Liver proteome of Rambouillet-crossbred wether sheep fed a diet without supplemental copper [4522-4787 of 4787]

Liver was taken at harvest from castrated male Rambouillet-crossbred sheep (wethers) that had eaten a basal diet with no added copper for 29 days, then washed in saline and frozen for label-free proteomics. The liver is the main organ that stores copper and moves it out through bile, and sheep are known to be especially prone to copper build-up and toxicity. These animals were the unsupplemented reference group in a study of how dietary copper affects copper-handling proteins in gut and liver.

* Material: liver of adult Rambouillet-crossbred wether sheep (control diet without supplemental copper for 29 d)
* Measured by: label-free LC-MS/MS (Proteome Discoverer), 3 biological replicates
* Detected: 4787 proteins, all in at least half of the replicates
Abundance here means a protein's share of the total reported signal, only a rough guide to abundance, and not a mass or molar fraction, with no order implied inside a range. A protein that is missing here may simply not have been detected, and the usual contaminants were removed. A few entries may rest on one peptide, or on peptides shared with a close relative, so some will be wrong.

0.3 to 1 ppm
* ABCB6, ATP-binding cassette sub-family B member 6
* ANO6, Anoctamin
* APP, Amyloid-beta A4 protein
* ATAD2B, ATPase family AAA domain containing 2B
* ATXN2, Ataxin 2
* C20H6orf132, Chromosome 20 C6orf132 homolog
* CACNA2D1, Calcium voltage-gated channel auxiliary subunit alpha2delta 1
* CCL16, C-C motif chemokine ligand 16
* CLIC5, Chloride intracellular channel protein
* CTDSP1, protein-serine/threonine phosphatase
* CYP4F21, Prostaglandin E2 omega-hydroxylase CYP4F21
* DCAF7, DDB1 and CUL4 associated factor 7
* DNASE1L1, Deoxyribonuclease-1
* DOCK2, Dedicator of cytokinesis 2
* DOHH, Deoxyhypusine hydroxylase
* EIF4EBP1, Eukaryotic translation initiation factor 4E binding protein 1
* ERBIN, Erbb2 interacting protein
* ERGIC2, Endoplasmic reticulum-Golgi intermediate compartment protein
* ESAM, Endothelial cell adhesion molecule
* F13B, Coagulation factor XIII B chain
* FCGR2B, Fc fragment of IgG, low affinity IIb, receptor (CD32)
* FYTTD1, UAP56-interacting factor
* GOSR1, Golgi SNAP receptor complex member 1
* HPGD, 15-hydroxyprostaglandin dehydrogenase
* IKBKB, IkappaB kinase
* IPO11, Importin 11
* JEQ12_000016, dTMP kinase
* JEQ12_000229, Hypoxanthine phosphoribosyltransferase
* JEQ12_000701, Pre-mRNA-splicing factor SPF27
* JEQ12_000917, Zinc transporter ZIP1
* JEQ12_001060, GPI mannosyltransferase 1
* JEQ12_001140, Inactive dual specificity phosphatase 27
* JEQ12_001377, Zinc finger and BTB domain-containing protein 20
* JEQ12_001468, Arf-GAP with coiled-coil, ANK repeat and PH domain-containing protein
* JEQ12_001737, U2 snRNP-associated SURP motif-containing protein
* JEQ12_001896, Small ubiquitin-related modifier
* JEQ12_002455, E3 ubiquitin-protein ligase TRIM47
* JEQ12_002481, Matrix-remodeling-associated protein 7
* JEQ12_002595, Importin subunit alpha
* JEQ12_002656, Dephospho-CoA kinase domain-containing protein
* JEQ12_002677, HMG box domain-containing protein
* JEQ12_002878, CDK5 regulatory subunit-associated protein 3
* JEQ12_002937, ABC-type glutathione-S-conjugate transporter
* JEQ12_003079, Laminin G domain-containing protein
* JEQ12_003088, DNA-directed RNA polymerase subunit
* JEQ12_003174, Myb-binding protein 1A
* JEQ12_003250, Uncharacterized protein
* JEQ12_003902, Protein transport protein sec16
* JEQ12_004143, Neuropilin
* JEQ12_004192, Ubiquitin carboxyl-terminal hydrolase MINDY
* JEQ12_004212, HP domain-containing protein
* JEQ12_004422, Collagen alpha-1(XX) chain
* JEQ12_004576, Uncharacterized protein
* JEQ12_004631, Bactericidal permeability-increasing protein
* JEQ12_004772, Protein VAC14 homolog
* JEQ12_004890, C3H1-type domain-containing protein
* JEQ12_005170, Rhophilin-2
* JEQ12_005512, DAGKc domain-containing protein
* JEQ12_006088, Transmembrane protein 41B
* JEQ12_006340, Arf-GAP with Rho-GAP domain, ANK repeat and PH domain-containing protein 1
* JEQ12_006862, Sorting nexin
* JEQ12_006895, Complement component C7
* JEQ12_006981, Uncharacterized protein
* JEQ12_007196, LEM domain-containing protein
* JEQ12_007234, Uncharacterized protein
* JEQ12_007273, Histone-lysine N-methyltransferase SETD1B
* JEQ12_007882, Protein PML
* JEQ12_008888, DNA/RNA-binding protein Alba-like domain-containing protein
* JEQ12_009008, Tudor domain-containing protein 7
* JEQ12_009213, DUF3730 domain-containing protein
* JEQ12_009410, LIM and senescent cell antigen-like-containing domain protein
* JEQ12_009480, RRM domain-containing protein
* JEQ12_009681, Transmembrane protein 177
* JEQ12_009785, RAP domain-containing protein
* JEQ12_009849, Mitochondrial chaperone BCS1
* JEQ12_009865, AN1-type domain-containing protein
* JEQ12_010012, RRM domain-containing protein
* JEQ12_010117, Transcription elongation factor A protein 3
* JEQ12_010534, Elongation factor 1-alpha 1
* JEQ12_011055, m7GpppX diphosphatase
* JEQ12_011175, non-specific serine/threonine protein kinase
* JEQ12_011324, Protein unc-93 homolog B1
* JEQ12_011681, Actin-binding LIM protein 1
* JEQ12_012145, Uncharacterized protein
* JEQ12_012589, RCC1-like G exchanging factor-like protein
* JEQ12_013179, poly(A)-specific ribonuclease
* JEQ12_013789, Pleckstrin
* JEQ12_013839, Heat shock 70 kDa protein 4
* JEQ12_014290, Suppressor of cytokine signaling 2
* JEQ12_014314, Single-strand selective monofunctional uracil DNA glycosylase
* JEQ12_014448, Fibrillar collagen NC1 domain-containing protein
* JEQ12_015157, Mitochondrial dynamics protein MID51
* JEQ12_015282, carnitine O-palmitoyltransferase
* JEQ12_015321, Peroxisomal ATPase PEX1
* JEQ12_015527, J domain-containing protein
* JEQ12_015922, AIG1-type G domain-containing protein
* JEQ12_016217, protein kinase C
* JEQ12_016358, Tartrate-resistant acid phosphatase type 5
* JEQ12_016364, Tyrosine-protein kinase receptor
* JEQ12_016377, Uncharacterized protein
* JEQ12_016411, Protein GPR108
* JEQ12_016535, Interleukin-13
* JEQ12_017198, Ankyrin-2
* JEQ12_017352, Protein NOXP20
* JEQ12_017784, Thrombospondin-4
* JEQ12_018106, DnaJ homolog subfamily C member 17
* JEQ12_018439, Presenilin
* JEQ12_018705, Major facilitator superfamily (MFS) profile domain-containing protein
* JEQ12_018764, F-box domain-containing protein
* JEQ12_019215, Arf-GAP with SH3 domain, ANK repeat and PH domain-containing protein 1
* JEQ12_019398, Stathmin
* JEQ12_020413, Cohesin subunit SA
* LMCD1, LIM and cysteine rich domains 1
* MMRN2, Multimerin 2
* NDUFAF3, NADH dehydrogenase [ubiquinone] 1 alpha subcomplex assembly factor 3
* NUP153, Nucleoporin 153
* NUP85, Nuclear pore complex protein Nup85
* OSBPL8, Oxysterol-binding protein
* PANK2, Pantothenate kinase 2
* PGFS, Prostaglandin F synthase 1
* PKN2, protein kinase C
* PLD1, Phospholipase
* PPP1R9B, Protein phosphatase 1 regulatory subunit 9B
* Q28541, 14-3-3 protein
* RAB6A, RAB6A, member RAS oncogene family
* RANGRF, RAN guanine nucleotide release factor
* RBM17, Splicing factor 45
* S100B, Protein S100
* SDF4, 45 kDa calcium-binding protein
* SH3KBP1, SH3 domain containing kinase binding protein 1
* SIL1, SIL1 nucleotide exchange factor
* SLC17A4, Solute carrier family 17 member 4
* SMAD4, Mothers against decapentaplegic homolog
* SNW1, SNW domain-containing protein 1
* SPON1, Spondin-1
* TES, Testin
* TMEM263, Transmembrane protein 263
* TPM3, Tropomyosin 3
* USP12, Ubiquitin carboxyl-terminal hydrolase
* W5NPX7, Cadherin domain-containing protein
* W5P534, RNA helicase
* W5PYK9, Uncharacterized protein
* W5QHE0, Nucleoside diphosphate-linked moiety X motif 17
* WASF2, Wiskott-Aldrich syndrome protein family member
* WNK1, non-specific serine/threonine protein kinase
* YBX2, Y-box binding protein 2
* YIPF6, Protein YIPF
* YTHDF2, YTH domain-containing family protein

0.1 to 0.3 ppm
* ABHD1, Abhydrolase domain containing 1
* ACTN4, Actinin alpha 4
* ADAM22, ADAM metallopeptidase domain 22
* ALDH1A2, Aldehyde dehydrogenase 1 family member A2
* ANXA13, Annexin
* AP4S1, AP complex subunit sigma
* ARAF, non-specific serine/threonine protein kinase
* BCMO1, Beta,beta-carotene 15,15'-dioxygenase
* C1QTNF1, C1q and TNF related 1
* C5H5orf63, Glutaredoxin-like protein
* CARD6, Caspase recruitment domain family member 6
* CCDC97, Coiled-coil domain containing 97
* CDC40, Cell division cycle 40
* CNOT10, CCR4-NOT transcription complex subunit 10
* DFFA, DNA fragmentation factor subunit alpha
* EHBP1, EH domain binding protein 1
* EPCAM, Epithelial cell adhesion molecule
* FBP1, Fructose-1,6-bisphosphatase 1
* GCGR, Glucagon receptor
* GTF2F1, Transcription initiation factor IIF subunit alpha
* JEQ12_000098, USP domain-containing protein
* JEQ12_000162, LIM zinc-binding domain-containing protein
* JEQ12_000551, Rab-GAP TBC domain-containing protein
* JEQ12_000564, Rho GTPase-activating protein 29
* JEQ12_001392, Lipase domain-containing protein
* JEQ12_001450, UAS domain-containing protein
* JEQ12_001458, Phosphatidylinositol-glycan biosynthesis class X protein
* JEQ12_001498, LIM zinc-binding domain-containing protein
* JEQ12_002234, Glypican-6
* JEQ12_002250, Multidrug resistance-associated protein 4-like
* JEQ12_002614, RNA helicase
* JEQ12_002992, Fibrinogen C-terminal domain-containing protein
* JEQ12_003026, Protein kinase domain-containing protein
* JEQ12_003282, LYR motif-containing protein 9
* JEQ12_003708, Serine/threonine-protein kinase mTOR
* JEQ12_003858, Caspase-9
* JEQ12_004101, N-acylneuraminate-9-phosphatase
* JEQ12_004261, Crooked neck-like protein 1
* JEQ12_004783, Exoribonuclease phosphorolytic domain-containing protein
* JEQ12_005578, Protein kinase domain-containing protein
* JEQ12_006147, VLIG-type G domain-containing protein
* JEQ12_008194, Nuclease EXOG, mitochondrial
* JEQ12_008764, Trimeric intracellular cation channel type B
* JEQ12_009760, Alsin
* JEQ12_010046, Transmembrane protein 222
* JEQ12_010063, Non-histone chromosomal protein HMG-17
* JEQ12_010184, Rho guanine nucleotide exchange factor 10-like protein
* JEQ12_011142, Ubiquinol-cytochrome-c reductase complex assembly factor 3
* JEQ12_011276, Beta-1,4-glucuronyltransferase 1
* JEQ12_011362, Oxysterol-binding protein
* JEQ12_011440, BET1-like protein
* JEQ12_011856, Serpin domain-containing protein
* JEQ12_012576, Protein-tyrosine sulfotransferase
* JEQ12_012617, Huntingtin-interacting protein 1
* JEQ12_012829, Dihydroxyacetone phosphate acyltransferase
* JEQ12_013201, Protein phosphatase 1 regulatory subunit
* JEQ12_013365, Lipocalin/cytosolic fatty-acid binding domain-containing protein
* JEQ12_013490, Dolichyldiphosphatase
* JEQ12_013675, Uncharacterized protein
* JEQ12_014303, Protein phosphatase 1 regulatory subunit 1A
* JEQ12_014453, Rap guanine nucleotide exchange factor 4
* JEQ12_014788, Apolipoprotein L3-like
* JEQ12_015348, Asparagine synthetase [glutamine-hydrolyzing]
* JEQ12_015497, Mammalian ependymin-related protein 1
* JEQ12_015572, Secernin-1
* JEQ12_015638, calcium/calmodulin-dependent protein kinase
* JEQ12_016859, K Homology domain-containing protein
* JEQ12_017456, UDP-glucuronosyltransferase
* JEQ12_017838, Coronin
* JEQ12_017842, heparosan-N-sulfate-glucuronate 5-epimerase
* JEQ12_018231, E3 ubiquitin-protein ligase
* JEQ12_018511, AMOP domain-containing protein
* JEQ12_019927, Negative regulator of P-body association
* JEQ12_020366, MSP domain-containing protein
* KLKB1, Kallikrein B1
* LOC101111541, Angiopoietin-related protein 6
* LOC101114082, Annexin
* MOCS3, Adenylyltransferase and sulfurtransferase MOCS3
* MTFR1L, Mitochondrial fission regulator
* NFE2, Nuclear factor, erythroid 2
* NSUN2, tRNA (cytosine(34)-C(5))-methyltransferase
* NUBP1, Cytosolic Fe-S cluster assembly factor NUBP1
* PANX, Pannexin
* PARP1
* PDS5B, PDS5 cohesin associated factor B
* PPP2R5C, Serine/threonine-protein phosphatase 2A 56 kDa regulatory subunit
* PTPRA, Receptor-type tyrosine-protein phosphatase alpha
* RFC5, Replication factor C subunit 5
* RFT1, Protein RFT1 homolog
* SPATA5, vesicle-fusing ATPase
* SRP9, Signal recognition particle 9
* TARS2, threonine--tRNA ligase
* TFB1M, rRNA adenine N(6)-methyltransferase
* TIMM8B, Mitochondrial import inner membrane translocase subunit
* TMEM106B, Transmembrane protein 106B
* TRAPPC13, Trafficking protein particle complex subunit 13
* VPS50, VPS50 subunit of EARP/GARPII complex
* W5NTM9, AIG1-type G domain-containing protein
* W5NV05, 40S ribosomal protein S6
* W5PA55, Exocyst complex component Sec8
* W5Q900, Filamin A interacting protein 1 like
* W5QC82, XK-related protein
* W5QD57, UDP-glucuronosyltransferase
* WDR37, WD repeat domain 37
* WDR41, WD repeat domain 41

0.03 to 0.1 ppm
* ADGRL2, Adhesion G protein-coupled receptor L2
* DICER1, Endoribonuclease Dicer
* DOCK7, Dedicator of cytokinesis 7
* GRK3, G protein-coupled receptor kinase
* JEQ12_003368, carbonic anhydrase
* JEQ12_003519, Eukaryotic translation initiation factor 2D
* JEQ12_008608, SEC7 domain-containing protein
* JEQ12_008802, Spindlin-1
* JEQ12_012608, BHLH domain-containing protein
* NEXN, Nexilin F-actin binding protein
* PLA2G15, Phospholipase A2 group XV
* S100G, Protein S100
* TSR1, TSR1 ribosome maturation factor